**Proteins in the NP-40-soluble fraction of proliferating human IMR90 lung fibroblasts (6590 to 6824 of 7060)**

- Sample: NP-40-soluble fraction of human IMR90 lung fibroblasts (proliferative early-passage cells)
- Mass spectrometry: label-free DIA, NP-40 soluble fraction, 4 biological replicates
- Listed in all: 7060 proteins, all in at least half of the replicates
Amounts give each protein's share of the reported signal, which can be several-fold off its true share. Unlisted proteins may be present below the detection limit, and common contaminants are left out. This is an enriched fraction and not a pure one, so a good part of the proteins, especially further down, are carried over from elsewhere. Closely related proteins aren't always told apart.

| Rank | Gene name | Accession | Share (ppm) | Seen in |
| --- | --- | --- | --- | --- |
| 6590 | SHPRH | Q149N8 | 4.3 | 2/4 |
| 6591 | ACOT2 | P49753 | 4.3 | 2/4 |
| 6592 | UBE2E2 | Q96LR5 | 4.3 | 4/4 |
| 6593 | PLEKHA5 | Q9HAU0 | 4.3 | 4/4 |
| 6594 | FANCI | Q9NVI1 | 4.3 | 4/4 |
| 6595 | ELFN2 | Q5R3F8 | 4.3 | 2/4 |
| 6596 | ZDHHC18 | Q9NUE0 | 4.2 | 4/4 |
| 6597 | FBXL12 | Q9NXK8 | 4.2 | 4/4 |
| 6598 | HDAC5 | Q9UQL6 | 4.2 | 4/4 |
| 6599 | H1-3 | P16402 | 4.2 | 4/4 |
| 6600 | ATF2 | P15336 | 4.2 | 4/4 |
| 6601 | TEX10 | Q9NXF1 | 4.2 | 4/4 |
| 6602 | RFX7 | Q2KHR2 | 4.2 | 4/4 |
| 6603 | MOCS1 | Q9NZB8 | 4.2 | 4/4 |
| 6604 | SUN1 | O94901 | 4.2 | 2/4 |
| 6605 | NINJ1 | Q92982 | 4.1 | 2/4 |
| 6606 | CDCA3 | Q99618 | 4.1 | 4/4 |
| 6607 | DNTTIP1 | Q9H147 | 4.1 | 4/4 |
| 6608 | TSC1 | A0A2R8Y5N2 | 4.1 | 4/4 |
| 6609 | ADAM15 | Q13444 | 4.1 | 4/4 |
| 6610 | CDC42EP5 | Q6NZY7 | 4.1 | 2/4 |
| 6611 | TAF6L | Q9Y6J9 | 4.1 | 4/4 |
| 6612 | WAC | Q9BTA9 | 4.1 | 4/4 |
| 6613 | PLEKHG2 | Q9H7P9 | 4.1 | 4/4 |
| 6614 | SLC39A9 | Q9NUM3 | 4.1 | 4/4 |
| 6615 | DNTTIP2 | Q5QJE6 | 4.1 | 3/4 |
| 6616 | CPS1 | P31327 | 4.1 | 4/4 |
| 6617 | ZEB2 | O60315 | 4.1 | 4/4 |
| 6618 | R3HCC1L | Q7Z5L2 | 4.1 | 4/4 |
| 6619 | LAMA5 | O15230 | 4 | 4/4 |
| 6620 | TRDMT1 | O14717 | 4 | 4/4 |
| 6621 | LIN9 | Q5TKA1 | 4 | 4/4 |
| 6622 | MVB12B | Q9H7P6 | 4 | 4/4 |
| 6623 | RHOBTB3 | O94955 | 4 | 4/4 |
| 6624 | NABP2 | Q9BQ15 | 4 | 4/4 |
| 6625 | C6orf132 | Q5T0Z8 | 4 | 4/4 |
| 6626 | CEP131 | Q9UPN4 | 4 | 4/4 |
| 6627 | BTBD9 | Q96Q07 | 4 | 4/4 |
| 6628 | ARID4B | Q4LE39 | 4 | 4/4 |
| 6629 | IQSEC1 | A0A3B3IRZ4 | 4 | 4/4 |
| 6630 | PIK3CD | F8W9P4 | 4 | 4/4 |
| 6631 | C6orf136 | Q5SQH8 | 3.9 | 4/4 |
| 6632 | SLC39A6 | Q13433 | 3.9 | 4/4 |
| 6633 | PARD3B | Q8TEW8 | 3.9 | 4/4 |
| 6634 | TOP2B | Q02880 | 3.9 | 4/4 |
| 6635 | LMBR1 | Q8WVP7 | 3.9 | 4/4 |
| 6636 | TMEM62 | Q0P6H9 | 3.9 | 4/4 |
| 6637 | RAB38 | P57729 | 3.9 | 4/4 |
| 6638 | CAPN7 | Q9Y6W3 | 3.9 | 4/4 |
| 6639 | LENG1 | Q96BZ8 | 3.9 | 2/4 |
| 6640 | RTN1 | Q16799 | 3.9 | 4/4 |
| 6641 | MTO1 | Q9Y2Z2 | 3.9 | 3/4 |
| 6642 | PASK | Q96RG2 | 3.9 | 4/4 |
| 6643 | ANKRD50 | Q9ULJ7 | 3.9 | 4/4 |
| 6644 | SSPN | Q14714 | 3.8 | 3/4 |
| 6645 | UTP20 | O75691 | 3.8 | 4/4 |
| 6646 | METTL17 | Q9H7H0 | 3.8 | 4/4 |
| 6647 | IRAK1 | P51617 | 3.8 | 4/4 |
| 6648 | ACTR8 | Q9H981 | 3.8 | 4/4 |
| 6649 | APBA2 | Q99767 | 3.8 | 3/4 |
| 6650 | UPF3A | Q9H1J1 | 3.7 | 4/4 |
| 6651 | TBX5 | Q99593 | 3.7 | 4/4 |
| 6652 | MED12 | Q93074 | 3.7 | 4/4 |
| 6653 | SECTM1 | Q8WVN6 | 3.7 | 2/4 |
| 6654 | FAM180A | Q6UWF9 | 3.7 | 3/4 |
| 6655 | NBEA | Q8NFP9 | 3.6 | 3/4 |
| 6656 | NAV1 | Q8NEY1 | 3.6 | 4/4 |
| 6657 | HSPA6 | P17066 | 3.6 | 4/4 |
| 6658 | NCAM2 | O15394 | 3.6 | 4/4 |
| 6659 | PHF8 | Q9UPP1 | 3.6 | 4/4 |
| 6660 | MIDEAS | A0A1C7CYX1 | 3.6 | 4/4 |
| 6661 | CARMIL2 | Q6F5E8 | 3.6 | 4/4 |
| 6662 | CYLD | Q9NQC7 | 3.6 | 4/4 |
| 6663 | JDP2 | Q8WYK2 | 3.6 | 4/4 |
| 6664 | ADNP | Q9H2P0 | 3.6 | 4/4 |
| 6665 | HIP1R | O75146 | 3.6 | 3/4 |
| 6666 | PLCD3 | Q8N3E9 | 3.6 | 2/4 |
| 6667 | PCBP4 | P57723 | 3.6 | 4/4 |
| 6668 | YAE1 | Q9NRH1 | 3.5 | 4/4 |
| 6669 | TBX3 | O15119 | 3.5 | 4/4 |
| 6670 | NBR1 | Q14596 | 3.5 | 4/4 |
| 6671 | DDX50 | Q9BQ39 | 3.5 | 4/4 |
| 6672 | SPRED1 | Q7Z699 | 3.5 | 3/4 |
| 6673 | STYX | Q8WUJ0 | 3.5 | 4/4 |
| 6674 | METTL15 | A6NJ78 | 3.5 | 4/4 |
| 6675 | MAP2 | P11137 | 3.5 | 4/4 |
| 6676 | TLCD1 | Q96CP7 | 3.5 | 4/4 |
| 6677 | ODR4 | Q5SWX8 | 3.5 | 4/4 |
| 6678 | ELF1 | P32519 | 3.5 | 4/4 |
| 6679 | SNAP47 | Q5SQN1 | 3.5 | 4/4 |
| 6680 | NOL4L | Q96MY1 | 3.5 | 4/4 |
| 6681 | C2CD2L | O14523 | 3.5 | 4/4 |
| 6682 | TUB | P50607 | 3.4 | 3/4 |
| 6683 | FBLN2 | P98095 | 3.4 | 2/4 |
| 6684 | DDX51 | Q8N8A6 | 3.4 | 3/4 |
| 6685 | WNK4 | Q96J92 | 3.4 | 4/4 |
| 6686 | SMOX | Q9NWM0 | 3.4 | 4/4 |
| 6687 | SCLT1 | Q96NL6 | 3.4 | 4/4 |
| 6688 | CEP44 | Q9C0F1 | 3.4 | 4/4 |
| 6689 | CNOT8 | Q9UFF9 | 3.4 | 3/4 |
| 6690 | CYB5D2 | Q8WUJ1 | 3.3 | 4/4 |
| 6691 | TFAP4 | Q01664 | 3.3 | 4/4 |
| 6692 | CHST7 | Q9NS84 | 3.3 | 4/4 |
| 6693 | PPIP5K1 | Q6PFW1 | 3.3 | 4/4 |
| 6694 | TRMT2A | Q8IZ69 | 3.3 | 2/4 |
| 6695 | KNTC1 | P50748 | 3.3 | 4/4 |
| 6696 | ABCD4 | O14678 | 3.3 | 4/4 |
| 6697 | RFC1 | P35251 | 3.3 | 4/4 |
| 6698 | FBXL8 | Q96CD0 | 3.2 | 4/4 |
| 6699 | BPTF | Q12830 | 3.2 | 4/4 |
| 6700 | ZHX1 | Q9UKY1 | 3.2 | 4/4 |
| 6701 | TANC1 | Q9C0D5 | 3.2 | 4/4 |
| 6702 | ZC3H18 | Q86VM9 | 3.2 | 3/4 |
| 6703 | MADD | Q8WXG6 | 3.2 | 4/4 |
| 6704 | NBEAL1 | Q6ZS30 | 3.2 | 4/4 |
| 6705 | ZG16B | Q96DA0 | 3.1 | 4/4 |
| 6706 | ZBTB40 | Q9NUA8 | 3.1 | 3/4 |
| 6707 | HEPH | Q9BQS7 | 3.1 | 4/4 |
| 6708 | CHAF1A | Q13111 | 3.1 | 4/4 |
| 6709 | FASTKD2 | Q9NYY8 | 3.1 | 4/4 |
| 6710 | MFSD6 | Q6ZSS7 | 3.1 | 4/4 |
| 6711 | BICRA | Q9NZM4 | 3.1 | 4/4 |
| 6712 | CTDSP2 | O14595 | 3.1 | 3/4 |
| 6713 | CCDC149 | Q6ZUS6 | 3.1 | 3/4 |
| 6714 | PIKFYVE | Q9Y2I7 | 3.1 | 4/4 |
| 6715 | PHYKPL | Q8IUZ5 | 3.1 | 4/4 |
| 6716 | CYRIA | Q9H0Q0 | 3.1 | 4/4 |
| 6717 | ZC2HC1A | Q96GY0 | 3.1 | 4/4 |
| 6718 | ZMAT3 | Q9HA38 | 3.1 | 4/4 |
| 6719 | MRPS18C | Q9Y3D5 | 3 | 2/4 |
| 6720 | DOK1 | Q99704 | 3 | 4/4 |
| 6721 | DOCK4 | Q8N1I0 | 3 | 2/4 |
| 6722 | TTC28 | Q96AY4 | 3 | 4/4 |
| 6723 | PCNX3 | Q9H6A9 | 3 | 4/4 |
| 6724 | ATG4C | Q96DT6 | 3 | 2/4 |
| 6725 | METTL22 | Q9BUU2 | 3 | 4/4 |
| 6726 | MINDY2 | Q8NBR6 | 3 | 4/4 |
| 6727 | POLR3D | P05423 | 3 | 3/4 |
| 6728 | WDR81 | Q562E7 | 3 | 4/4 |
| 6729 | FEZ1 | Q99689 | 3 | 2/4 |
| 6730 | RFNG | Q9Y644 | 3 | 3/4 |
| 6731 | EVL | Q9UI08 | 3 | 4/4 |
| 6732 | CCDC8 | Q9H0W5 | 3 | 4/4 |
| 6733 | TASP1 | Q9H6P5 | 3 | 2/4 |
| 6734 | PTPRJ | Q12913 | 3 | 4/4 |
| 6735 | CASS4 | Q9NQ75 | 2.9 | 2/4 |
| 6736 | VGLL4 | Q14135 | 2.9 | 4/4 |
| 6737 | EXD2 | Q9NVH0 | 2.9 | 4/4 |
| 6738 | ZHX2 | Q9Y6X8 | 2.9 | 4/4 |
| 6739 | SDC2 | P34741 | 2.9 | 4/4 |
| 6740 | F2RL1 | P55085 | 2.9 | 4/4 |
| 6741 | ELOA | Q14241 | 2.9 | 4/4 |
| 6742 | PIK3IP1 | Q96FE7 | 2.9 | 3/4 |
| 6743 | TMEM164 | Q5U3C3 | 2.9 | 4/4 |
| 6744 | ZNF362 | Q5T0B9 | 2.9 | 3/4 |
| 6745 | NCAPD3 | P42695 | 2.9 | 4/4 |
| 6746 | MAP3K5 | Q99683 | 2.9 | 4/4 |
| 6747 | FOXO3 | O43524 | 2.9 | 4/4 |
| 6748 | PCMTD2 | Q9NV79 | 2.9 | 3/4 |
| 6749 | PNPLA8 | Q9NP80 | 2.9 | 4/4 |
| 6750 | RTTN | Q86VV8 | 2.9 | 2/4 |
| 6751 | TNRC6A | Q8NDV7 | 2.8 | 4/4 |
| 6752 | USP3 | Q9Y6I4 | 2.8 | 3/4 |
| 6753 | DUS3L | Q96G46 | 2.8 | 4/4 |
| 6754 | PABIR2 | Q7Z309 | 2.8 | 4/4 |
| 6755 | BCL2 | P10415 | 2.8 | 4/4 |
| 6756 | PRR3 | P79522 | 2.8 | 3/4 |
| 6757 | LRP5 | O75197 | 2.8 | 4/4 |
| 6758 | CBARP | Q8N350 | 2.8 | 4/4 |
| 6759 | EDRF1 | Q3B7T1 | 2.8 | 4/4 |
| 6760 | NGRN | Q9NPE2 | 2.8 | 4/4 |
| 6761 | PIK3C2A | O00443 | 2.8 | 4/4 |
| 6762 | ADAP1 | O75689 | 2.8 | 3/4 |
| 6763 | SAMD9 | Q5K651 | 2.8 | 4/4 |
| 6764 | SLC35D2 | Q76EJ3 | 2.7 | 4/4 |
| 6765 | CEP192 | Q8TEP8 | 2.7 | 4/4 |
| 6766 | ZNF24 | P17028 | 2.7 | 4/4 |
| 6767 | SETD1A | O15047 | 2.7 | 4/4 |
| 6768 | BCL9 | O00512 | 2.7 | 4/4 |
| 6769 | SBF1 | O95248 | 2.7 | 4/4 |
| 6770 | MTOR | P42345 | 2.7 | 4/4 |
| 6771 | LRP6 | O75581 | 2.7 | 4/4 |
| 6772 | ATRX | P46100 | 2.7 | 4/4 |
| 6773 | ALDH5A1 | P51649 | 2.7 | 2/4 |
| 6774 | CADM4 | Q8NFZ8 | 2.7 | 4/4 |
| 6775 | NATD1 | Q8N6N6 | 2.7 | 2/4 |
| 6776 | KCTD6 | Q8NC69 | 2.7 | 4/4 |
| 6777 | COA1 | Q9GZY4 | 2.7 | 4/4 |
| 6778 | NCOA6 | Q14686 | 2.7 | 4/4 |
| 6779 | CDKAL1 | Q5VV42 | 2.7 | 4/4 |
| 6780 | LPIN2 | Q92539 | 2.7 | 3/4 |
| 6781 | GYG2 | O15488 | 2.7 | 4/4 |
| 6782 | THBS3 | P49746 | 2.6 | 4/4 |
| 6783 | FBXO28 | Q9NVF7 | 2.6 | 3/4 |
| 6784 | WDR89 | Q96FK6 | 2.6 | 4/4 |
| 6785 | C9orf40 | Q8IXQ3 | 2.6 | 2/4 |
| 6786 | TSPYL4 | Q9UJ04 | 2.6 | 4/4 |
| 6787 | CTDSPL | O15194 | 2.6 | 4/4 |
| 6788 | ZNF217 | O75362 | 2.6 | 4/4 |
| 6789 | CSNK1G3 | Q9Y6M4 | 2.6 | 4/4 |
| 6790 | OGFRL1 | Q5TC84 | 2.6 | 4/4 |
| 6791 | MOCS3 | O95396 | 2.6 | 4/4 |
| 6792 | DDX28 | Q9NUL7 | 2.6 | 4/4 |
| 6793 | GNB5 | O14775 | 2.6 | 3/4 |
| 6794 | KCTD15 | Q96SI1 | 2.6 | 4/4 |
| 6795 | RPS19BP1 | Q86WX3 | 2.5 | 4/4 |
| 6796 | STK17B | O94768 | 2.5 | 4/4 |
| 6797 | PCM1 | A0A5H1ZRS1 | 2.5 | 4/4 |
| 6798 | GLI3 | P10071 | 2.5 | 4/4 |
| 6799 | PET117 | Q6UWS5 | 2.5 | 4/4 |
| 6800 | ABCC10 | Q5T3U5 | 2.5 | 4/4 |
| 6801 | ZDHHC21 | Q8IVQ6 | 2.5 | 3/4 |
| 6802 | GAP43 | P17677 | 2.5 | 4/4 |
| 6803 | NIN | Q8N4C6 | 2.5 | 3/4 |
| 6804 | OSBPL10 | Q9BXB5 | 2.5 | 4/4 |
| 6805 | IFT56 | A0AVF1 | 2.5 | 3/4 |
| 6806 | GPATCH8 | Q9UKJ3 | 2.5 | 4/4 |
| 6807 | SHQ1 | Q6PI26 | 2.5 | 4/4 |
| 6808 | NPRL3 | Q12980 | 2.5 | 4/4 |
| 6809 | PIMREG | Q9BSJ6 | 2.5 | 2/4 |
| 6810 | APLF | Q8IW19 | 2.5 | 2/4 |
| 6811 | ARID5B | Q14865 | 2.5 | 4/4 |
| 6812 | ARRB2 | P32121 | 2.5 | 2/4 |
| 6813 | ELN | P15502 | 2.5 | 2/4 |
| 6814 | SLC6A9 | P48067 | 2.5 | 2/4 |
| 6815 | STAU2 | Q9NUL3 | 2.5 | 4/4 |
| 6816 | RIF1 | Q5UIP0 | 2.5 | 4/4 |
| 6817 | IQGAP3 | Q86VI3 | 2.4 | 4/4 |
| 6818 | TBC1D22B | Q9NU19 | 2.4 | 4/4 |
| 6819 | ENGASE | Q8NFI3 | 2.4 | 4/4 |
| 6820 | DOCK6 | Q96HP0 | 2.4 | 4/4 |
| 6821 | RBBP6 | Q7Z6E9 | 2.4 | 4/4 |
| 6822 | RMND5B | Q96G75 | 2.4 | 4/4 |
| 6823 | MYCBP2 | O75592 | 2.4 | 4/4 |
| 6824 | MAP4K2 | Q12851 | 2.3 | 3/4 |